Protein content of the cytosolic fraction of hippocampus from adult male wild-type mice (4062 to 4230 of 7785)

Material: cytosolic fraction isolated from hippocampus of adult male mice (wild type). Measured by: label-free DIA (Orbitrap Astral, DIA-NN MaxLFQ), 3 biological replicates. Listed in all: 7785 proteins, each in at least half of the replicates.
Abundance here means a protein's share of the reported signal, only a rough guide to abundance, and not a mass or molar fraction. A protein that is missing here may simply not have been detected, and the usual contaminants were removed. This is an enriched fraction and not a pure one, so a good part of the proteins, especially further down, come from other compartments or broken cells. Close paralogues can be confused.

4062. Rps6kb1 (Ribosomal protein S6 kinase beta-1); 8.5 ppm, known location: cytoplasm and synapse
4063. Pcsk1n (ProSAAS); 8.5 ppm, known location: secreted and Golgi
4064. Myrip (Rab effector MyRIP); 8.5 ppm, known location: cytoplasm and perinuclear region
4065. Fibp (Acidic fibroblast growth factor intracellular-binding protein); 8.5 ppm, known location: nucleus and endomembrane system
4066. Fam13c (Protein FAM13C); 8.5 ppm
4067. Anapc2 (Anaphase-promoting complex subunit 2); 8.5 ppm
4068. Golga2 (Golgin subfamily A member 2); 8.5 ppm, known location: Golgi and endoplasmic reticulum
4069. Smg1 (Serine/threonine-protein kinase SMG1); 8.5 ppm, known location: nucleus and cytoplasm
4070. Akap7; 8.5 ppm
4071. Hspa13 (Heat shock 70 kDa protein 13); 8.5 ppm, known location: microsome and endoplasmic reticulum
4072. Prkci (Protein kinase C iota type); 8.4 ppm, known location: cytoplasm and membrane
4073. Rabac1 (Prenylated Rab acceptor protein 1); 8.4 ppm, known location: cell membrane and cytoplasm
4074. Traf6 (TNF receptor-associated factor 6); 8.4 ppm, known location: cytoplasm and cell cortex
4075. Cenpv (Centromere protein V); 8.4 ppm, known location: chromosome and centromere
4076. Eef2k (Eukaryotic elongation factor 2 kinase); 8.4 ppm
4077. Pelo (Protein pelota homolog); 8.4 ppm, known location: cytoplasm
4078. Cpeb4 (Cytoplasmic polyadenylation element-binding protein 4); 8.4 ppm, known location: cytoplasm and cell projection
4079. C9 (Complement component C9); 8.4 ppm, detected in 2 of 3, known location: secreted and target cell membrane
4080. Ids (Iduronate 2-sulfatase); 8.4 ppm, known location: lysosome
4081. Pde8b (High affinity cAMP-specific and IBMX-insensitive 3',5'-cyclic phosphodiesterase 8B); 8.4 ppm
4082. Pcm1 (Pericentriolar material 1 protein); 8.4 ppm, known location: cytoplasm and cytoskeleton
4083. Rbmxl1 (RNA binding motif protein, X-linked-like-1); 8.4 ppm, known location: nucleus
4084. Fam50a (Protein FAM50A); 8.4 ppm, known location: nucleus
4085. Dock5 (Dedicator of cytokinesis protein 5); 8.4 ppm, known location: cytoplasm and cell membrane
4086. Commd1 (COMM domain-containing protein 1); 8.4 ppm, known location: nucleus and cytoplasm
4087. Klhl11 (Kelch-like protein 11); 8.4 ppm
4088. Gucy1a1 (Guanylate cyclase soluble subunit alpha-1); 8.4 ppm, known location: cytoplasm
4089. Ddn (Dendrin); 8.4 ppm, known location: cell projection and dendritic spine membrane
4090. Nrp2 (Neuropilin-2); 8.3 ppm, known location: membrane
4091. Ahnak; 8.3 ppm
4092. Hgh1 (Protein HGH1 homolog); 8.3 ppm
4093. Kcnma1 (Calcium-activated potassium channel subunit alpha-1); 8.3 ppm, known location: cell membrane
4094. Fat3 (Protocadherin Fat 3); 8.3 ppm, known location: membrane
4095. Fam98c; 8.3 ppm
4096. Tfip11 (Tuftelin-interacting protein 11); 8.3 ppm, known location: cytoplasm and nucleus
4097. Tbl1xr1 (F-box-like/WD repeat-containing protein TBL1XR1); 8.3 ppm, known location: nucleus
4098. Carmil1 (F-actin-uncapping protein LRRC16A); 8.3 ppm, known location: cytoplasm and cytoskeleton
4099. Frmd5 (FERM domain-containing protein 5); 8.3 ppm, known location: cell junction and adherens junction
4100. Pacsin3 (Protein kinase C and casein kinase II substrate protein 3); 8.3 ppm, known location: cytoplasm and cell membrane
4101. Aldh18a1 (Delta-1-pyrroline-5-carboxylate synthase); 8.3 ppm, known location: mitochondrion
4102. Tjp1 (Tight junction protein 1); 8.3 ppm, known location: cell membrane and cell junction
4103. Tapt1 (Transmembrane anterior posterior transformation protein 1); 8.3 ppm, known location: cytoplasm and cytoskeleton
4104. Fgd4 (FYVE, RhoGEF and PH domain-containing protein 4); 8.3 ppm, known location: cytoplasm and cytoskeleton
4105. Lrrc49 (Leucine-rich repeat-containing protein 49); 8.3 ppm, known location: cytoplasm and cytoskeleton
4106. Polr2e (DNA-directed RNA polymerases I, II, and III subunit RPABC1); 8.3 ppm, known location: nucleus and nucleolus
4107. H2bc26/H2bu2 (Histone H2B type 3-B); 8.2 ppm, known location: nucleus and chromosome
4108. Dph2 (2-(3-amino-3-carboxypropyl)histidine synthase subunit 2); 8.2 ppm
4109. Limk1 (LIM domain kinase 1); 8.2 ppm, known location: cytoplasm and nucleus
4110. Dtymk (Thymidylate kinase); 8.2 ppm
4111. Gstk1 (Glutathione S-transferase kappa 1); 8.2 ppm, known location: mitochondrion
4112. Inppl1 (Phosphatidylinositol 3,4,5-trisphosphate 5-phosphatase 2); 8.2 ppm, known location: cytoplasm and cytosol
4113. Cntn6 (Contactin-6); 8.2 ppm, known location: cell membrane
4114. Nek4 (Serine/threonine-protein kinase Nek4); 8.2 ppm, known location: cytoplasm and cell projection
4115. Ctss (Cathepsin S); 8.2 ppm, known location: lysosome and secreted
4116. Ncln (BOS complex subunit NCLN); 8.2 ppm, known location: endoplasmic reticulum
4117. Gbp2 (Guanylate-binding protein 2); 8.2 ppm, known location: cytoplasmic vesicle membrane and Golgi
4118. Elmo1 (Engulfment and cell motility protein 1); 8.2 ppm, known location: cytoplasm and cell membrane
4119. Rcbtb1 (RCC1 and BTB domain-containing protein 1); 8.2 ppm, known location: nucleus
4120. Kcnh7 (Voltage-gated inwardly rectifying potassium channel KCNH7); 8.2 ppm, known location: cell membrane
4121. Tns3 (Tensin-3); 8.2 ppm, known location: cell junction and focal adhesion
4122. Scpep1 (Retinoid-inducible serine carboxypeptidase); 8.1 ppm, known location: secreted
4123. Smg5 (Nonsense-mediated mRNA decay factor SMG5); 8.1 ppm, known location: cytoplasm and nucleus
4124. Zmat2 (Zinc finger matrin-type protein 2); 8.1 ppm, known location: nucleus
4125. Agtpbp1 (Cytosolic carboxypeptidase 1); 8.1 ppm, known location: cytoplasm and cytosol
4126. Slc4a7 (Sodium bicarbonate cotransporter 3); 8.1 ppm, known location: basolateral cell membrane and apical cell membrane
4127. Mcat (Malonyl-CoA-acyl carrier protein transacylase, mitochondrial); 8.1 ppm, detected in 2 of 3, known location: mitochondrion
4128. Kctd6 (BTB/POZ domain-containing protein KCTD6); 8.1 ppm, known location: cytoplasm and myofibril
4129. Zng1 (Zinc-regulated GTPase metalloprotein activator 1); 8.1 ppm, known location: nucleus
4130. Smyd3 (Histone-lysine N-methyltransferase SMYD3); 8.1 ppm, known location: cytoplasm and nucleus
4131. Pcdh17; 8.1 ppm
4132. Plxna2 (Plexin-A2); 8.1 ppm, known location: cell membrane
4133. Map2k7 (Dual specificity mitogen-activated protein kinase kinase 7); 8.1 ppm, known location: nucleus and cytoplasm
4134. Mroh1 (Maestro heat-like repeat-containing protein family member 1); 8.1 ppm, known location: lysosome
4135. Cog5 (Conserved oligomeric Golgi complex subunit 5); 8.1 ppm, known location: cytoplasm and cytosol
4136. Mkln1 (Muskelin); 8.1 ppm, known location: cytoplasm and cytosol
4137. Kctd13 (BTB/POZ domain-containing adapter for CUL3-mediated RhoA degradation protein 1); 8.1 ppm, known location: nucleus
4138. Mecr (Enoyl-[acyl-carrier-protein] reductase, mitochondrial); 8 ppm, known location: mitochondrion
4139. Adi1 (Acireductone dioxygenase); 8 ppm, known location: cytoplasm and nucleus
4140. Prpf40a (Pre-mRNA-processing factor 40 homolog A); 8 ppm, known location: nucleus
4141. Itpr3 (Inositol 1,4,5-trisphosphate-gated calcium channel ITPR3); 8 ppm, known location: endoplasmic reticulum and cytoplasmic vesicle
4142. Anln (Anillin); 8 ppm, known location: nucleus and cytoplasm
4143. Cth (Cystathionine gamma-lyase); 8 ppm, known location: cytoplasm
4144. Nelfb (Negative elongation factor B); 8 ppm, known location: nucleus
4145. Snx25 (Sorting nexin-25); 8 ppm, known location: endosome membrane
4146. Smcr8 (Guanine nucleotide exchange protein SMCR8); 8 ppm, known location: cytoplasm and nucleus
4147. Adcy5 (Adenylate cyclase type 5); 8 ppm, known location: cell membrane and cell projection
4148. Ryr3 (Ryanodine receptor 3); 8 ppm, known location: sarcoplasmic reticulum membrane
4149. Mon1b (Vacuolar fusion protein MON1 homolog B); 8 ppm
4150. Mtmr3 (Phosphatidylinositol-3,5-bisphosphate 3-phosphatase MTMR3); 8 ppm, known location: cytoplasm and cytosol
4151. Gcdh (Glutaryl-CoA dehydrogenase, mitochondrial); 8 ppm, known location: mitochondrion
4152. Tmem163 (Transmembrane protein 163); 8 ppm, known location: cytoplasmic vesicle and secretory vesicle
4153. Atg9a (Autophagy-related protein 9A); 8 ppm, known location: preautophagosomal structure membrane and cytoplasmic vesicle
4154. Pla2g15 (Lysosomal phospholipase A and acyltransferase); 8 ppm, known location: secreted and lysosome
4155. Pex5 (Peroxisomal targeting signal 1 receptor); 8 ppm, known location: cytoplasm and cytosol
4156. Tamalin (General receptor for phosphoinositides 1-associated scaffold protein); 7.9 ppm, known location: cytoplasm and perinuclear region
4157. Sypl1 (Synaptophysin-like protein 1); 7.9 ppm, known location: cytoplasmic vesicle membrane and melanosome
4158. Uevld (Ubiquitin-conjugating enzyme E2 variant 3); 7.9 ppm
4159. Cacna1c (Voltage-dependent L-type calcium channel subunit alpha-1C); 7.9 ppm, known location: cell membrane and sarcolemma
4160. Pter (N-acetyltaurine hydrolase); 7.9 ppm, known location: cytoplasm and cytosol
4161. Rnf31 (E3 ubiquitin-protein ligase RNF31); 7.9 ppm, known location: cytoplasm
4162. Ydjc (Carbohydrate deacetylase); 7.9 ppm
4163. Sh3rf1 (E3 ubiquitin-protein ligase SH3RF1); 7.9 ppm, known location: cytoplasm and perinuclear region
4164. Tmem167a (Protein kish-A); 7.9 ppm, known location: Golgi
4165. Gal3st3 (Galactose-3-O-sulfotransferase 3); 7.9 ppm, known location: Golgi
4166. Cnnm4 (Metal transporter CNNM4); 7.9 ppm, known location: cell membrane
4167. Nsdhl (Sterol-4-alpha-carboxylate 3-dehydrogenase, decarboxylating); 7.9 ppm, known location: endoplasmic reticulum and lipid droplet
4168. Lgi3 (Leucine-rich repeat LGI family member 3); 7.9 ppm, known location: secreted and cytoplasmic vesicle
4169. Gramd1a (Protein Aster-A); 7.9 ppm, known location: endoplasmic reticulum and cell membrane
4170. Cwc22 (Pre-mRNA-splicing factor CWC22 homolog); 7.9 ppm, known location: nucleus
4171. Grk6 (G protein-coupled receptor kinase 6); 7.9 ppm, known location: membrane
4172. Prmt9 (Protein arginine N-methyltransferase 9); 7.9 ppm, known location: cytoplasm
4173. Prkg1 (cGMP-dependent protein kinase 1); 7.9 ppm, known location: cytoplasm
4174. Khnyn (Protein KHNYN); 7.9 ppm
4175. Rngtt (mRNA-capping enzyme); 7.9 ppm, known location: nucleus
4176. Gtpbp3 (5-taurinomethyluridine-[tRNA] synthase subunit GTPB3, mitochondrial); 7.9 ppm, detected in 2 of 3, known location: mitochondrion
4177. Rpa1 (Replication protein A 70 kDa DNA-binding subunit); 7.9 ppm, known location: nucleus and pml body
4178. Ptgr3 (Prostaglandin reductase-3); 7.9 ppm, known location: peroxisome
4179. Hcn2 (Potassium/sodium hyperpolarization-activated cyclic nucleotide-gated channel 2); 7.9 ppm, known location: cell membrane
4180. Slc25a42 (Mitochondrial coenzyme A transporter SLC25A42); 7.8 ppm, known location: mitochondrion
4181. Jup (Junction plakoglobin); 7.8 ppm, known location: cell junction and adherens junction
4182. Prickle1 (Prickle-like protein 1); 7.8 ppm, known location: nucleus and cytoplasm
4183. Cyp2d22; 7.8 ppm
4184. Emb (Embigin); 7.8 ppm, known location: cell membrane and synapse
4185. Ndufa5 (NADH dehydrogenase [ubiquinone] 1 alpha subcomplex subunit 5); 7.8 ppm, known location: mitochondrion
4186. Usp13 (Ubiquitin carboxyl-terminal hydrolase 13); 7.8 ppm, known location: cytoplasm
4187. Dnajc3 (DnaJ homolog subfamily C member 3); 7.8 ppm, known location: endoplasmic reticulum
4188. Sel1l (Protein sel-1 homolog 1); 7.8 ppm, known location: endoplasmic reticulum
4189. Mast4 (Microtubule-associated serine/threonine-protein kinase 4); 7.8 ppm, known location: cytoplasm
4190. Elp6 (Elongator complex protein 6); 7.8 ppm, known location: cytoplasm and nucleus
4191. GOLGA7B (Golgin subfamily A member 7B); 7.8 ppm, known location: cell membrane and Golgi
4192. Niban1 (Protein Niban 1); 7.8 ppm, known location: cytoplasm and membrane
4193. Vps37c (Vacuolar protein sorting-associated protein 37C); 7.8 ppm, known location: late endosome membrane
4194. Grin2a (Glutamate receptor ionotropic, NMDA 2A); 7.8 ppm, known location: cell projection and dendritic spine
4195. Rbm26 (RNA-binding protein 26); 7.8 ppm
4196. Shmt2 (Serine hydroxymethyltransferase, mitochondrial); 7.8 ppm, detected in 2 of 3, known location: mitochondrion and cytoplasm
4197. Exd2 (Exonuclease 3'-5' domain-containing protein 2); 7.8 ppm, known location: mitochondrion and nucleus
4198. Adcy2 (Adenylate cyclase type 2); 7.7 ppm, known location: membrane and cell membrane
4199. Iscu (Iron-sulfur cluster assembly enzyme ISCU); 7.7 ppm, known location: mitochondrion
4200. Rps6ka3 (Ribosomal protein S6 kinase alpha-3); 7.7 ppm, known location: nucleus and cytoplasm
4201. Tceal6; 7.7 ppm
4202. Stat2 (Signal transducer and activator of transcription 2); 7.7 ppm, known location: cytoplasm and nucleus
4203. Fer (Tyrosine-protein kinase Fer); 7.7 ppm, known location: cytoplasm and cytoskeleton
4204. Magi1 (Membrane-associated guanylate kinase, WW and PDZ domain-containing protein 1); 7.7 ppm, known location: cytoplasm and cell membrane
4205. Agbl4 (Cytosolic carboxypeptidase 6); 7.7 ppm, known location: cytoplasm and cytosol
4206. Ttc19 (Tetratricopeptide repeat protein 19, mitochondrial); 7.7 ppm, known location: mitochondrion
4207. Etl4; 7.7 ppm
4208. Maea (E3 ubiquitin-protein transferase MAEA); 7.7 ppm, known location: cytoplasm and nucleus
4209. Farp2 (FERM, ARHGEF and pleckstrin domain-containing protein 2); 7.7 ppm
4210. Lrfn1 (Leucine-rich repeat and fibronectin type III domain-containing protein 1); 7.7 ppm, known location: membrane and synapse
4211. Vwa8 (von Willebrand factor A domain-containing protein 8); 7.7 ppm, known location: mitochondrion
4212. Abhd11 (sn-1-specific diacylglycerol lipase ABHD11); 7.6 ppm, detected in 2 of 3, known location: mitochondrion
4213. Akap8l (A-kinase anchor protein 8-like); 7.6 ppm, known location: nucleus and pml body
4214. Rpusd2 (Pseudouridylate synthase RPUSD2); 7.6 ppm
4215. Ythdf1 (YTH domain-containing family protein 1); 7.6 ppm, known location: cytoplasm and p-body
4216. Lsm7 (U6 snRNA-associated Sm-like protein LSm7); 7.6 ppm, known location: nucleus
4217. Clmn (Calmin); 7.6 ppm, known location: membrane and cytoplasm
4218. Hmgn5 (High mobility group nucleosome-binding domain-containing protein 5); 7.6 ppm, known location: nucleus
4219. Lclat1 (Lysocardiolipin acyltransferase 1); 7.6 ppm, known location: endoplasmic reticulum
4220. Zkscan16; 7.6 ppm
4221. Acsl5 (Long-chain-fatty-acid--CoA ligase 5); 7.6 ppm, known location: mitochondrion and endoplasmic reticulum
4222. Tmt1a; 7.6 ppm
4223. Ankrd63 (Ankyrin repeat domain-containing protein 63); 7.6 ppm
4224. Tacc1 (Transforming acidic coiled-coil-containing protein 1); 7.6 ppm, known location: cytoplasm and nucleus
4225. Ca14 (Carbonic anhydrase 14); 7.6 ppm, known location: membrane
4226. Wdr24 (GATOR2 complex protein WDR24); 7.6 ppm, known location: lysosome
4227. Cmip (C-Maf-inducing protein); 7.6 ppm, known location: nucleus and cytoplasm
4228. Ebag9 (Receptor-binding cancer antigen expressed on SiSo cells); 7.6 ppm, known location: Golgi
4229. Exoc6 (Exocyst complex component 6); 7.6 ppm, known location: cytoplasm and perinuclear region
4230. Dync2i2 (Cytoplasmic dynein 2 intermediate chain 2); 7.6 ppm, known location: cytoplasm and cytoskeleton